# SCO2257 ABC-type xenobiotic transporter, Streptomyces coelicolor

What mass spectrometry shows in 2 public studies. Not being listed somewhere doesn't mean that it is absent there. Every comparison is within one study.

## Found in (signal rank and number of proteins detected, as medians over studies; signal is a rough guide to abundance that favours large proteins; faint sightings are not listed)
* cultured cells; #830 of 1900 (1 study)

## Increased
* 65 h vs 33 h after inoculation (after vs before phosphate depletion) — mycelium of Streptomyces coelicolor M1152 from batch fermentations — 3.1× (n=3)
* strain 2H1A vs wild type — Streptomyces coelicolor colonies grown on SFM agar — quantified only in 2H1A (n=3)
* strain 2H1I vs wild type — Streptomyces coelicolor colonies grown on SFM agar — quantified only in 2H1I (n=3)
* strain 8H1B vs wild type — Streptomyces coelicolor colonies grown on SFM agar — quantified only in 8H1B (n=3)
* strain 9H1A vs wild type — Streptomyces coelicolor colonies grown on SFM agar — quantified only in 9H1A (n=3)